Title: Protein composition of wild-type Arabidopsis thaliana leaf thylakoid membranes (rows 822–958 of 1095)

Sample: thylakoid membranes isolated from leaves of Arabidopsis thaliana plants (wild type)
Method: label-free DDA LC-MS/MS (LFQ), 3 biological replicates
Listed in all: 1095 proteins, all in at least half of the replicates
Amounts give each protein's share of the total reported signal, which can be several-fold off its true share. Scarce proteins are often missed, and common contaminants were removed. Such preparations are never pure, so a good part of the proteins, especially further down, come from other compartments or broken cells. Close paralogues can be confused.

RPS9B/RPS9C (Small ribosomal subunit protein uS4z) [Q9LXG1] — 22 ppm
RPS15AA (Small ribosomal subunit protein uS8z/uS8w) [P42798] — 22 ppm, known location: cytoplasm
VAMP721/VAMP722/VAMP726/… (Vesicle-associated membrane protein 721) [Q9ZTW3] — 22 ppm, known location: cell membrane and early endosome membrane
RPS8A/RPS8B (Small ribosomal subunit protein eS8z) [Q93VG5] — 22 ppm
RPL8A/RPL8C (Large ribosomal subunit protein uL2z) [P46286] — 22 ppm, known location: cytoplasm
ROQH (NAD(P)-binding Rossmann-fold superfamily protein) [F4JSP1] — 22 ppm
MURE (UDP-N-acetylmuramoyl-L-alanyl-D-glutamate--2,6-diaminopimelate ligase MurE homolog, chloroplastic) [F4I3P9] — 22 ppm, known location: plastid and chloroplast
At5g58330 (Malate dehydrogenase [NADP], chloroplastic) [Q8H1E2] — 22 ppm, known location: plastid and chloroplast
RPS3A/RPS3B/RPS3C (Small ribosomal subunit protein uS3z) [Q9SIP7] — 22 ppm
At4g33500 (Probable protein phosphatase 2C 62) [Q93V88] — 21 ppm
ALAAT1 (Alanine aminotransferase 1, mitochondrial) [F4I7I0] — 21 ppm, known location: mitochondrion
T3M22.5 (Metallo-hydrolase/oxidoreductase superfamily protein) [Q9C535] — 21 ppm
PGD3 (6-phosphogluconate dehydrogenase, decarboxylating 3, chloroplastic) [Q9FFR3] — 21 ppm, known location: plastid and chloroplast
At1g13820 (Alpha/beta-Hydrolases superfamily protein) [Q6NL07] — 21 ppm
CYP19-3 (Peptidyl-prolyl cis-trans isomerase CYP19-3) [Q38867] — 21 ppm, known location: cytoplasm
TIG (Trigger factor-like protein TIG, Chloroplastic) [Q8S9L5] — 21 ppm, known location: plastid and chloroplast
TIM (Triosephosphate isomerase, chloroplastic) [Q9SKP6] — 21 ppm, known location: plastid and chloroplast
RNJ (Ribonuclease J) [Q84W56] — 21 ppm, known location: plastid and chloroplast
RABA1B/RABA1D/RABA1C/… (Ras-related protein RABA1b) [Q39222] — 21 ppm, known location: cell membrane
CARB (Carbamoyl phosphate synthase arginine-specific large chain, chloroplastic) [Q42601] — 21 ppm, known location: plastid and chloroplast
SDP6 (Glycerol-3-phosphate dehydrogenase SDP6, mitochondrial) [Q9SS48] — 21 ppm, known location: mitochondrion
RABD2B (Ras-related protein RABD2b) [Q9FPJ4] — 21 ppm, known location: Golgi
GLB1 (Nitrogen regulatory protein P-II homolog) [Q9ZST4] — 21 ppm, known location: plastid and chloroplast
RPS27AA/RPS27AC/RPS27AB/… (Ubiquitin-ribosomal protein eS31z fusion protein) [P59271] — 21 ppm, known location: cytoplasm and nucleus
RH37 (DEAD-box ATP-dependent RNA helicase 37) [Q84W89] — 21 ppm
At2g35010 (Thioredoxin O1, mitochondrial) [O64764] — 21 ppm, known location: mitochondrion
At5g46580 (Pentatricopeptide repeat-containing protein At5g46580, chloroplastic) [Q9LS25] — 20 ppm, known location: plastid and chloroplast
DJC76 (Chaperone protein dnaJ C76, chloroplastic) [Q9FMX6] — 20 ppm, known location: plastid and chloroplast
PHS1 (Alpha-glucan phosphorylase 1) [Q9LIB2] — 20 ppm, known location: plastid and chloroplast
F9F8.12 (Outer membrane OMP85 family protein) [Q9SRL6] — 20 ppm
MPA24.10 (2-oxoglutarate dehydrogenase, mitochondrial) [Q9FLH2] — 20 ppm
At4g18810 (NAD(P)-binding Rossmann-fold superfamily protein) [F4JRN8] — 20 ppm
ARP1 (Large ribosomal subunit protein uL3z) [P17094] — 20 ppm, known location: cytoplasm
CYP97B3 (Cytochrome P450 97B3, chloroplastic) [O23365] — 20 ppm, known location: plastid and chloroplast
F29G20.19 (At1g22850/F29G20_19) [O23137] — 20 ppm
FSD2 (Superoxide dismutase [Fe] 2, chloroplastic) [Q9LU64] — 20 ppm, known location: plastid and chloroplast
SDP (Nucleic acid-binding, OB-fold-like protein) [Q94AJ9] — 20 ppm
PTC52 (Protochlorophyllide-dependent translocon component 52, chloroplastic) [Q8W496] — 20 ppm, known location: plastid and chloroplast
RPS3AB (Small ribosomal subunit protein eS1y) [Q42262] — 20 ppm, known location: cytoplasm
ADK2 (Adenylate kinase 3) [Q9FK35] — 20 ppm, known location: cytoplasm
PPD7 (PsbP domain-containing protein 7, chloroplastic) [F4J7A7] — 19 ppm, known location: plastid and chloroplast
HSP90-7 (Endoplasmin homolog) [Q9STX5] — 19 ppm, known location: endoplasmic reticulum
At1g12230 (transaldolase) [F4IC59] — 19 ppm
STR1 (Thiosulfate/3-mercaptopyruvate sulfurtransferase 1, mitochondrial) [O64530] — 19 ppm, known location: mitochondrion
CDSP32 (Thioredoxin-like protein CDSP32, chloroplastic) [Q9SGS4] — 19 ppm, known location: plastid and chloroplast
At2g30620 (Histone H1.2) [P26569] — 19 ppm, known location: nucleus and chromosome
BCA4 (Beta carbonic anhydrase 4) [Q94CE4] — 19 ppm, known location: cell membrane
GYRA (DNA gyrase subunit A, chloroplastic/mitochondrial) [Q9CAF6] — 19 ppm, known location: plastid and chloroplast
AHASS1 (Acetolactate synthase small subunit 1, chloroplastic) [Q93YZ7] — 19 ppm, known location: plastid and chloroplast
VHA-C (V-type proton ATPase subunit C) [Q9SDS7] — 19 ppm, known location: vacuole
EMB2004 (RNI-like superfamily protein) [Q93ZV8] — 19 ppm
KAT5 (3-ketoacyl-CoA thiolase 5, peroxisomal) [Q570C8] — 19 ppm, known location: peroxisome
RPS4A/RPS4B/RPS4D (Small ribosomal subunit protein eS4z) [Q93VH9] — 18 ppm, known location: cytoplasm
CNX1 (Calnexin homolog 1) [P29402] — 18 ppm, known location: endoplasmic reticulum
At3g15020 (Malate dehydrogenase 2, mitochondrial) [Q9LKA3] — 18 ppm, known location: mitochondrion
HIL1 (Triglyceride lipase) [A0A1P8B415] — 18 ppm
TRA2 (Aldolase-type TIM barrel family protein) [Q9LYR4] — 18 ppm
FTSH11 (ATP-dependent zinc metalloprotease FTSH 11, chloroplastic/mitochondrial) [Q9FGM0] — 18 ppm, known location: mitochondrion and plastid
TIM13 (Mitochondrial import inner membrane translocase subunit TIM13) [Q9XH48] — 18 ppm, known location: mitochondrion
MIC60 (MICOS complex subunit MIC60, mitochondrial) [Q9ASV5] — 18 ppm, known location: mitochondrion
ETFA (Electron transfer flavoprotein subunit alpha, mitochondrial) [Q9C6I6] — 18 ppm, known location: mitochondrion
PER12 (Peroxidase 12) [Q96520] — 18 ppm, known location: secreted and vacuole
At3g11780 (MD-2-related lipid recognition domain-containing protein / ML domain-containing protein) [F4J7G5] — 18 ppm
TLL1 (Triacylglycerol lipase-like 1) [A0A1P8AVY3] — 18 ppm
MIRO1 (Mitochondrial Rho GTPase 1) [Q8RXF8] — 17 ppm, known location: mitochondrion
CURT1D (Protein CURVATURE THYLAKOID 1D, chloroplastic) [Q8LDD3] — 17 ppm, known location: plastid and chloroplast
GLDH (L-galactono-1,4-lactone dehydrogenase, mitochondrial) [Q9SU56] — 17 ppm, known location: mitochondrion
At2g37660 (Uncharacterized protein At2g37660, chloroplastic) [O80934] — 17 ppm, known location: plastid and chloroplast
THI1 (Thiamine thiazole synthase, chloroplastic) [Q38814] — 17 ppm, known location: plastid and chloroplast
TIC22 (Protein TIC 22, chloroplastic) [Q9SZB2] — 17 ppm, known location: plastid and chloroplast
At5g65840 (Thioredoxin superfamily protein) [Q8L5Y8] — 17 ppm
DTX44 (Protein DETOXIFICATION 44, chloroplastic) [Q84K71] — 17 ppm, known location: plastid and chloroplast
OASC (Cysteine synthase, mitochondrial) [Q43725] — 17 ppm, known location: mitochondrion
RPS2C/RPS2D (Small ribosomal subunit protein uS5x) [P49688] — 17 ppm
LRX4/LRX3/LRX2/… (Leucine-rich repeat extensin-like protein 4) [Q9LHF1] — 17 ppm, known location: secreted and cell wall
NUCL1 (Nucleolin 1) [Q9FVQ1] — 16 ppm, known location: nucleus and nucleolus
IDH2 (Isocitrate dehydrogenase [NAD] regulatory subunit 2, mitochondrial) [P93032] — 16 ppm, known location: mitochondrion
At4g25290 (DNA photolyase) [F4JSJ6] — 16 ppm
RPS15A/RPS15D (Small ribosomal subunit protein uS19u) [Q08112] — 16 ppm, known location: cytoplasm
GET3B (ATPase GET3B) [A1L4Y1] — 16 ppm, known location: plastid and chloroplast
LEA26 (At2g44060) [O80576] — 16 ppm
RZ1A (Glycine-rich RNA-binding protein RZ1A) [Q9LIN3] — 16 ppm, known location: nucleus and cytoplasm
HER2 (AT5g63620/MBK5_9) [Q93ZM6] — 16 ppm
ORRM6 (Organelle RRM domain-containing protein 6, chloroplastic) [Q9FX45] — 16 ppm, known location: plastid and chloroplast
RNC1 (Ribonuclease III domain-containing protein RNC1, chloroplastic) [Q9SZV0] — 16 ppm, known location: plastid and chloroplast
At4g11175 (Translation initiation factor IF-1, chloroplastic) [O82499] — 16 ppm, known location: plastid and chloroplast
At4g24830 (Argininosuccinate synthase, chloroplastic) [Q9SZX3] — 16 ppm, known location: plastid and chloroplast
At1g72165/T9N14_2 (MICOS complex subunit, putative (DUF543)) [Q8GWC7] — 16 ppm
RPL13B (Large ribosomal subunit protein eL13z) [P41127] — 16 ppm, known location: cytoplasm
SIR (Assimilatory sulfite reductase (ferredoxin), chloroplastic) [Q9LZ66] — 16 ppm, known location: plastid and chloroplast
SOX (Sulfite oxidase) [Q9S850] — 16 ppm, known location: peroxisome
NDB1 (External alternative NAD(P)H-ubiquinone oxidoreductase B1, mitochondrial) [Q1JPL4] — 16 ppm, known location: mitochondrion and peroxisome
IVD (Isovaleryl-CoA dehydrogenase, mitochondrial) [Q9SWG0] — 16 ppm, known location: mitochondrion
HCF107 (Protein high chlorophyll fluorescent 107) [Q8RWG2] — 16 ppm, known location: plastid and chloroplast
DJA6 (Chaperone protein dnaJ A6, chloroplastic) [Q9SJZ7] — 15 ppm, known location: plastid and chloroplast
SEC (SecY protein transport family protein) [Q8RWJ5] — 15 ppm
NQR (NADPH:quinone oxidoreductase) [Q9LK88] — 15 ppm, known location: cell membrane
EMB3147 (EMBRYO DEFECTIVE 3147) [Q8RU07] — 15 ppm
RPL4D (Large ribosomal subunit protein uL4y) [P49691] — 15 ppm
At5g66470 (GTPase ERA-like, chloroplastic) [Q8VZ74] — 15 ppm, known location: plastid and chloroplast
At2g28430 (At2g28430/T1B3.5) [Q9SKM7] — 15 ppm
ABCG36/ABCG35 (ABC transporter G family member 36) [Q9XIE2] — 15 ppm, known location: cell membrane and Golgi
PRIN2 (Protein PLASTID REDOX INSENSITIVE 2, chloroplastic) [Q9XIK0] — 15 ppm, known location: plastid and chloroplast
RPN2 (Dolichyl-diphosphooligosaccharide--protein glycosyltransferase subunit 2) [Q93Z16] — 15 ppm, known location: endoplasmic reticulum
At1g52590 (DCC family protein At1g52590, chloroplastic) [Q9SSR1] — 15 ppm, known location: plastid and chloroplast
RPL23A (Large ribosomal subunit protein uL14x/uL14z/uL14y) [P49690] — 15 ppm
HEMB1 (Delta-aminolevulinic acid dehydratase 1, chloroplastic) [Q9SFH9] — 15 ppm, known location: plastid and chloroplast
GAMMACAL1 (Gamma carbonic anhydrase-like 1, mitochondrial) [Q9FMV1] — 15 ppm, known location: mitochondrion
BLP3 (AT3g56130/F18O21_90) [Q93W03] — 15 ppm
MDAR4 (Monodehydroascorbate reductase 4, peroxisomal) [Q9LK94] — 15 ppm, known location: peroxisome
MOJ9.20 (Eukaryotic aspartyl protease family protein) [F4K5B9] — 15 ppm
MQN23.20 (Transmembrane protein) [Q9FJP0] — 15 ppm
FTSHI5 (Probable inactive ATP-dependent zinc metalloprotease FTSHI 5, chloroplastic) [F4J3N2] — 15 ppm, known location: plastid and chloroplast
grpE (GrpE protein homolog) [Q9XQC7] — 14 ppm
ADNT1 (Mitochondrial adenine nucleotide transporter ADNT1) [O04619] — 14 ppm, known location: mitochondrion
MEE13.8 (P-loop containing nucleoside triphosphate hydrolases superfamily protein) [F4K1G7] — 14 ppm
PURA (Adenylosuccinate synthetase, chloroplastic) [Q96529] — 14 ppm, known location: plastid and chloroplast
JAL23 (Jacalin-related lectin 23) [O80948] — 14 ppm
AATP1 (ADP,ATP carrier protein 1, chloroplastic) [Q39002] — 14 ppm, known location: plastid and chloroplast
At1g02150 (Pentatricopeptide repeat-containing protein At1g02150) [Q8LPS6] — 14 ppm
PPOX2 (Protoporphyrinogen oxidase 2, chloroplastic/mitochondrial) [Q8S9J1] — 14 ppm, known location: plastid and chloroplast
CRP1 (Pentatricopeptide repeat-containing protein At5g42310, chloroplastic) [Q8L844] — 14 ppm, known location: plastid and chloroplast
CPN10-2 (10 kDa chaperonin 2, chloroplastic) [O80504] — 14 ppm, known location: plastid and chloroplast
BAM3 (Beta-amylase 3, chloroplastic) [O23553] — 14 ppm, known location: plastid and chloroplast
PPA6 (Soluble inorganic pyrophosphatase 6, chloroplastic) [Q9LXC9] — 14 ppm, known location: plastid and chloroplast
OEP80 (Outer envelope protein 80, chloroplastic) [Q9C5J8] — 14 ppm, known location: plastid and chloroplast
GLYK (D-glycerate 3-kinase, chloroplastic) [Q944I4] — 14 ppm, known location: plastid and chloroplast
ANN4 (Annexin D4) [Q9ZVJ6] — 14 ppm
TUBA3/TUBA5 (Tubulin alpha-3 chain) [Q56WH1] — 14 ppm, known location: cytoplasm and cytoskeleton
ENODL2 (Early nodulin-like protein 2) [Q9T076] — 14 ppm, known location: cell membrane
At3g26085 (CAAX amino terminal protease family protein) [A8MRZ2] — 14 ppm
DHS1 (Phospho-2-dehydro-3-deoxyheptonate aldolase 1, chloroplastic) [P29976] — 14 ppm, known location: plastid and chloroplast
AATP2 (ADP,ATP carrier protein 2, chloroplastic) [P92935] — 14 ppm, known location: plastid and chloroplast
At1g02475 (Polyketide cyclase/dehydrase and lipid transport superfamily protein) [Q94K52] — 14 ppm
SHM2 (Serine hydroxymethyltransferase 2, mitochondrial) [Q94C74] — 13 ppm, known location: mitochondrion
PSRP6 (Large ribosomal subunit protein cL38) [Q9FKP0] — 13 ppm, known location: plastid and chloroplast
RZ1C (Glycine-rich RNA-binding protein RZ1C) [Q8RWN5] — 13 ppm, known location: nucleus